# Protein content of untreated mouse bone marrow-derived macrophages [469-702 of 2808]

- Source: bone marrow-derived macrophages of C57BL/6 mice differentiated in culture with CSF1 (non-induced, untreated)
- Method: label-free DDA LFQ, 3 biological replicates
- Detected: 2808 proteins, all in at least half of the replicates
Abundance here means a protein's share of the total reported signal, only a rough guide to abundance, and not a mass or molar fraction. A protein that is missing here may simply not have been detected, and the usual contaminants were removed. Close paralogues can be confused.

Gene name,Accession,Protein,Share (%)
Tardbp,Q921F2,TAR DNA-binding protein 43,0.04
Ssb,P32067,Lupus La protein homolog,0.04
Psma2,P49722,Proteasome subunit alpha type-2,0.04
Macroh2a1,Q9QZQ8,Core histone macro-H2A.1,0.039
Cmpk1,Q9DBP5,UMP-CMP kinase,0.039
Twf2,Q9Z0P5,Twinfilin-2,0.039
Ppp2ca,P63330,Serine/threonine-protein phosphatase 2A catalytic subunit alpha isoform,0.039
Tmem43,Q9DBS1,Transmembrane protein 43,0.039
Rps16,P14131,Small ribosomal subunit protein uS9,0.038
Psmc3,O88685,26S proteasome regulatory subunit 6A,0.038
Capns1,O88456,Calpain small subunit 1,0.038
Ifitm3,Q9CQW9,Interferon-induced transmembrane protein 3,0.038
Itgb1,P09055,Integrin beta-1,0.038
Psmb1,O09061,Proteasome subunit beta type-1,0.038
Vps26a,P40336,Vacuolar protein sorting-associated protein 26A,0.038
Rps19,Q9CZX8,Small ribosomal subunit protein eS19,0.038
Nckap1l,Q8K1X4,Nck-associated protein 1-like,0.038
Hmox2,O70252,Heme oxygenase 2,0.038
Lasp1,Q61792,LIM and SH3 domain protein 1,0.038
Eif3c,Q8R1B4,Eukaryotic translation initiation factor 3 subunit C,0.038
Psma4,Q9R1P0,Proteasome subunit alpha type-4,0.038
Map4,P27546,Microtubule-associated protein 4,0.038
Acly,Q91V92,ATP-citrate synthase,0.038
Gart,Q64737,Trifunctional purine biosynthetic protein adenosine-3,0.038
Got1,P05201,"Aspartate aminotransferase, cytoplasmic",0.037
Rac1/Rac3,P63001,Ras-related C3 botulinum toxin substrate 1,0.037
Nsf,P46460,Vesicle-fusing ATPase,0.037
Srsf3,P84104,Serine/arginine-rich splicing factor 3,0.037
Khsrp,Q3U0V1,Far upstream element-binding protein 2,0.037
Eif4h,Q9WUK2,Eukaryotic translation initiation factor 4H,0.037
Vdac3,Q60931,Non-selective voltage-gated ion channel VDAC3,0.037
Tgm2,P21981,Protein-glutamine gamma-glutamyltransferase 2,0.037
Chmp4b,Q9D8B3,Charged multivesicular body protein 4b,0.037
Elavl1,P70372,ELAV-like protein 1,0.037
Rpl21,O09167,Large ribosomal subunit protein eL21,0.037
Macf1,Q9QXZ0,"Microtubule-actin cross-linking factor 1, isoforms 1/2/3/4",0.037
Dnm2,P39054,Dynamin-2,0.037
Fkbp2,P45878,Peptidyl-prolyl cis-trans isomerase FKBP2,0.036
Eftud2,O08810,116 kDa U5 small nuclear ribonucleoprotein component,0.036
Msr1,P30204,Macrophage scavenger receptor types I and II,0.036
Adss2,P46664,Adenylosuccinate synthetase isozyme 2,0.036
Pepd,Q11136,Xaa-Pro dipeptidase,0.036
Ddx1,Q91VR5,ATP-dependent RNA helicase DDX1,0.036
Plek,Q9JHK5,Pleckstrin,0.036
Dhx15,O35286,ATP-dependent RNA helicase DHX15,0.036
Alcam,Q61490,CD166 antigen,0.036
Psma6,Q9QUM9,Proteasome subunit alpha type-6,0.036
Arhgap1,Q5FWK3,Rho GTPase-activating protein 1,0.035
Sec23b,Q9D662,Protein transport protein Sec23B,0.035
Dars1,Q922B2,"Aspartate--tRNA ligase, cytoplasmic",0.035
Caprin1,Q60865,Caprin-1,0.035
Atp6v1e1,P50518,V-type proton ATPase subunit E 1,0.035
Sf3b3,Q921M3,Splicing factor 3B subunit 3,0.035
Syk,P48025,Tyrosine-protein kinase SYK,0.035
Pak2,Q8CIN4,Serine/threonine-protein kinase PAK 2,0.035
Nap1l4,Q78ZA7,Nucleosome assembly protein 1-like 4,0.035
U2af2,P26369,Splicing factor U2AF 65 kDa subunit,0.035
Kcnab2,P62482,Voltage-gated potassium channel subunit beta-2,0.035
Rps20,P60867,Small ribosomal subunit protein uS10,0.035
Ola1,Q9CZ30,Obg-like ATPase 1,0.034
Picalm,Q7M6Y3,Phosphatidylinositol-binding clathrin assembly protein,0.034
Flii,Q9JJ28,Protein flightless-1 homolog,0.034
Dpp3,Q99KK7,Dipeptidyl peptidase 3,0.034
Gspt1,Q8R050,Eukaryotic peptide chain release factor GTP-binding subunit ERF3A,0.034
Xdh,Q00519,Xanthine dehydrogenase/oxidase,0.034
Psmd3,P14685,26S proteasome non-ATPase regulatory subunit 3,0.034
S100a11,P50543,Protein S100-A11,0.034
Ahcy,P50247,Adenosylhomocysteinase,0.034
Cox4i1,P19783,"Cytochrome c oxidase subunit 4 isoform 1, mitochondrial",0.034
Usp14,Q9JMA1,Ubiquitin carboxyl-terminal hydrolase 14,0.034
Tnpo1,Q8BFY9,Transportin-1,0.033
Rpl11,Q9CXW4,Large ribosomal subunit protein uL5,0.033
Ddx39b,Q9Z1N5,Spliceosome RNA helicase Ddx39b,0.033
Alyref/Alyref2,O08583,THO complex subunit 4,0.033
Rpl10a,P53026,Large ribosomal subunit protein uL1,0.033
Eif3m,Q99JX4,Eukaryotic translation initiation factor 3 subunit M,0.033
Pon3,Q62087,Serum paraoxonase/lactonase 3,0.033
Ncf2,O70145,Neutrophil cytosol factor 2,0.033
Plxnb2,B2RXS4,Plexin-B2,0.032
Crip1,P63254,Cysteine-rich protein 1,0.032
Psmc4,P54775,26S proteasome regulatory subunit 6B,0.032
Hk1,P17710,Hexokinase-1,0.032
Rpl6,P47911,Large ribosomal subunit protein eL6,0.032
Myo1g,Q5SUA5,Unconventional myosin-Ig,0.032
Mcm3,P25206,DNA replication licensing factor MCM3,0.032
Qars1,Q8BML9,Glutamine--tRNA ligase,0.032
Septin7,O55131,Septin-7,0.031
Ptbp3,Q8BHD7,Polypyrimidine tract-binding protein 3,0.031
Vcl,Q64727,Vinculin,0.031
Gars1,Q9CZD3,Glycine--tRNA ligase,0.031
Mapre1,Q61166,Microtubule-associated protein RP/EB family member 1,0.031
Erp44,Q9D1Q6,Endoplasmic reticulum resident protein 44,0.031
Atox1,O08997,Copper transport protein ATOX1,0.031
Idh3a,Q9D6R2,"Isocitrate dehydrogenase [NAD] subunit alpha, mitochondrial",0.031
Lta4h,P24527,Leukotriene A-4 hydrolase,0.031
Ptgr1,Q91YR9,Prostaglandin reductase 1,0.031
Stmn1,P54227,Stathmin,0.031
Cycs,P62897,"Cytochrome c, somatic",0.031
Acadl,P51174,"Long-chain specific acyl-CoA dehydrogenase, mitochondrial",0.031
Napa,Q9DB05,Alpha-soluble NSF attachment protein,0.031
Actr1a,P61164,Alpha-centractin,0.031
Kif5b,Q61768,Kinesin-1 heavy chain,0.031
Psmd11,Q8BG32,26S proteasome non-ATPase regulatory subunit 11,0.031
Mcm5,P49718,DNA replication licensing factor MCM5,0.03
Fth1,P09528,Ferritin heavy chain,0.03
Dnaja1,P63037,DnaJ homolog subfamily A member 1,0.03
Sirpa,P97797,Tyrosine-protein phosphatase non-receptor type substrate 1,0.03
Mapk3,Q63844,Mitogen-activated protein kinase 3,0.03
Elob,P62869,Elongin-B,0.03
Atl3,Q91YH5,Atlastin-3,0.03
Gnpda1,O88958,Glucosamine-6-phosphate deaminase 1,0.03
Gba1,P17439,Lysosomal acid glucosylceramidase,0.03
Psmc1,P62192,26S proteasome regulatory subunit 4,0.03
Eif3e,P60229,Eukaryotic translation initiation factor 3 subunit E,0.03
Pfkl,P12382,"ATP-dependent 6-phosphofructokinase, liver type",0.03
Rps25,P62852,Small ribosomal subunit protein eS25,0.03
Npc1,O35604,NPC intracellular cholesterol transporter 1,0.03
Pea15,Q62048,Astrocytic phosphoprotein PEA-15,0.03
Rab2a,P53994,Ras-related protein Rab-2A,0.03
Rpl27a,P14115,Large ribosomal subunit protein uL15,0.03
Psmd13,Q9WVJ2,26S proteasome non-ATPase regulatory subunit 13,0.03
Chd4,Q6PDQ2,Chromodomain-helicase-DNA-binding protein 4,0.03
Hnrnpul2,Q00PI9,Heterogeneous nuclear ribonucleoprotein U-like protein 2,0.029
Vav1,P27870,Proto-oncogene vav,0.029
Hsd17b11,Q9EQ06,Estradiol 17-beta-dehydrogenase 11,0.029
Hnrnpa0,Q9CX86,Heterogeneous nuclear ribonucleoprotein A0,0.029
Vps29,Q9QZ88,Vacuolar protein sorting-associated protein 29,0.029
Psmc2,P46471,26S proteasome regulatory subunit 7,0.029
Psmb2,Q9R1P3,Proteasome subunit beta type-2,0.029
Marcks,P26645,Myristoylated alanine-rich C-kinase substrate,0.029
Adgre1,Q61549,Adhesion G protein-coupled receptor E1,0.029
Tars1,Q9D0R2,"Threonine--tRNA ligase 1, cytoplasmic",0.029
Cope,O89079,Coatomer subunit epsilon,0.029
Nmt1,O70310,Glycylpeptide N-tetradecanoyltransferase 1,0.029
Ankfy1,Q810B6,Rabankyrin-5,0.028
Txnl1,Q8CDN6,Thioredoxin-like protein 1,0.028
Eif3d,O70194,Eukaryotic translation initiation factor 3 subunit D,0.028
Diaph1,O08808,Protein diaphanous homolog 1,0.028
Atp6v1g1,Q9CR51,V-type proton ATPase subunit G 1,0.028
Niban1,Q3UW53,Protein Niban 1,0.028
Tuba1c,P68373,Tubulin alpha-1C chain,0.028
Rps5,P97461,Small ribosomal subunit protein uS7,0.028
Mthfd1,Q922D8,"C-1-tetrahydrofolate synthase, cytoplasmic",0.028
Cdc37,Q61081,Hsp90 co-chaperone Cdc37,0.028
Atp2b1,G5E829,Plasma membrane calcium-transporting ATPase 1,0.028
Ddx21,Q9JIK5,Nucleolar RNA helicase 2,0.028
Calu,O35887,Calumenin,0.028
Tpp2,Q64514,Tripeptidyl-peptidase 2,0.028
Hpcal1,P62748,Hippocalcin-like protein 1,0.028
Mtpn,P62774,Myotrophin,0.028
Hnrnph1,O35737,Heterogeneous nuclear ribonucleoprotein H,0.028
Slc25a24,Q8BMD8,Mitochondrial adenyl nucleotide antiporter SLC25A24,0.028
Tmed10,Q9D1D4,Transmembrane emp24 domain-containing protein 10,0.028
Bin1,O08539,Myc box-dependent-interacting protein 1,0.027
Man2b1,O09159,Lysosomal alpha-mannosidase,0.027
Basp1,Q91XV3,Brain acid soluble protein 1,0.027
Etf1,Q8BWY3,Eukaryotic peptide chain release factor subunit 1,0.027
Get3,O54984,ATPase GET3,0.027
Hadhb,Q99JY0,"Trifunctional enzyme subunit beta, mitochondrial",0.027
S100a10,P08207,Protein S100-A10,0.027
Lars1,Q8BMJ2,"Leucine--tRNA ligase, cytoplasmic",0.027
Map2k1,P31938,Dual specificity mitogen-activated protein kinase kinase 1,0.027
Nucb1,Q02819,Nucleobindin-1,0.027
Rangap1,P46061,Ran GTPase-activating protein 1,0.027
Dstn,Q9R0P5,Destrin,0.027
M6pr,P24668,Cation-dependent mannose-6-phosphate receptor,0.027
Apobr,Q8VBT6,Apolipoprotein B receptor,0.027
Alox5ap,P30355,Arachidonate 5-lipoxygenase-activating protein,0.026
Lrpap1,P55302,Alpha-2-macroglobulin receptor-associated protein,0.026
Impdh2,P24547,Inosine-5'-monophosphate dehydrogenase 2,0.026
Jpt1,P97825,Jupiter microtubule associated homolog 1,0.026
Rpl19,P84099,Large ribosomal subunit protein eL19,0.026
Sqstm1,Q64337,Sequestosome-1,0.026
Ipo7,Q9EPL8,Importin-7,0.026
Snrpd1,P62315,Small nuclear ribonucleoprotein Sm D1,0.026
Septin9,Q80UG5,Septin-9,0.026
Prkcd,P28867,Protein kinase C delta type,0.026
Nans,Q99J77,N-acetylneuraminate-9-phosphate synthase,0.026
Rab6a/Rab6b,P35279,Ras-related protein Rab-6A,0.026
Ddb1,Q3U1J4,DNA damage-binding protein 1,0.026
Atp5pb,Q9CQQ7,"ATP synthase peripheral stalk subunit b, mitochondrial",0.026
Mki67,E9PVX6,Proliferation marker protein Ki-67,0.026
Kpna3,O35344,Importin subunit alpha-4,0.026
Rbbp4,Q60972,Histone-binding protein RBBP4,0.026
Psmc5,P62196,26S proteasome regulatory subunit 8,0.026
Lnpep,Q8C129,Leucyl-cystinyl aminopeptidase,0.026
Uba2,Q9Z1F9,SUMO-activating enzyme subunit 2,0.026
Dnmt1,P13864,DNA (cytosine-5)-methyltransferase 1,0.026
Prkcsh,O08795,Glucosidase 2 subunit beta,0.026
Psmd7,P26516,26S proteasome non-ATPase regulatory subunit 7,0.025
Arf6,P62331,ADP-ribosylation factor 6,0.025
Gmfg,Q9ERL7,Glia maturation factor gamma,0.025
Dock8,Q8C147,Dedicator of cytokinesis protein 8,0.025
Chil3,O35744,Chitinase-like protein 3,0.025
Banf1,O54962,Barrier-to-autointegration factor,0.025
Ap2m1,P84091,AP-2 complex subunit mu,0.025
Fdps,Q920E5,Farnesyl pyrophosphate synthase,0.025
Eif3l,Q8QZY1,Eukaryotic translation initiation factor 3 subunit L,0.025
Kpna4,O35343,Importin subunit alpha-3,0.025
Rpl14,Q9CR57,Large ribosomal subunit protein eL14,0.025
Top2a,Q01320,DNA topoisomerase 2-alpha,0.025
Uso1,Q9Z1Z0,General vesicular transport factor p115,0.025
Rps10,P63325,Small ribosomal subunit protein eS10,0.025
Abce1,P61222,ATP-binding cassette sub-family E member 1,0.025
Arrb2,Q91YI4,Beta-arrestin-2,0.025
Arcn1,Q5XJY5,Coatomer subunit delta,0.025
Gcn1,E9PVA8,Stalled ribosome sensor GCN1,0.025
Etfb,Q9DCW4,Electron transfer flavoprotein subunit beta,0.025
Ube2i,P63280,SUMO-conjugating enzyme UBC9,0.024
Anp32a,O35381,Acidic leucine-rich nuclear phosphoprotein 32 family member A,0.024
Hsd17b10,O08756,3-hydroxyacyl-CoA dehydrogenase type-2,0.024
Rpl18a,P62717,Large ribosomal subunit protein eL20,0.024
Comt,O88587,Catechol O-methyltransferase,0.024
Supt16h,Q920B9,FACT complex subunit SPT16,0.024
Inpp5d,Q9ES52,"Phosphatidylinositol 3,4,5-trisphosphate 5-phosphatase 1",0.024
Erap1,Q9EQH2,Endoplasmic reticulum aminopeptidase 1,0.024
Acaa2,Q8BWT1,"3-ketoacyl-CoA thiolase, mitochondrial",0.024
Dctn2,Q99KJ8,Dynactin subunit 2,0.024
Mcm7,Q61881,DNA replication licensing factor MCM7,0.024
Sae1,Q9R1T2,SUMO-activating enzyme subunit 1,0.024
Psmb3,Q9R1P1,Proteasome subunit beta type-3,0.024
Smc2,Q8CG48,Structural maintenance of chromosomes protein 2,0.024
Rps21,Q9CQR2,Small ribosomal subunit protein eS21,0.024
Hadh,Q61425,"Hydroxyacyl-coenzyme A dehydrogenase, mitochondrial",0.024
Coro1b,Q9WUM3,Coronin-1B,0.024
Nasp,Q99MD9,Nuclear autoantigenic sperm protein,0.024
Dnajb11,Q99KV1,DnaJ homolog subfamily B member 11,0.024
Rpl18,P35980,Large ribosomal subunit protein eL18,0.024
Glrx3,Q9CQM9,Glutaredoxin-3,0.024
Ap3d1,O54774,AP-3 complex subunit delta-1,0.024
Atp6v0a1,Q9Z1G4,V-type proton ATPase 116 kDa subunit a 1,0.024
Rps6ka3,P18654,Ribosomal protein S6 kinase alpha-3,0.024
Rtcb,Q99LF4,RNA-splicing ligase RtcB homolog,0.023
Oas3,Q8VI93,2'-5'-oligoadenylate synthase 3,0.023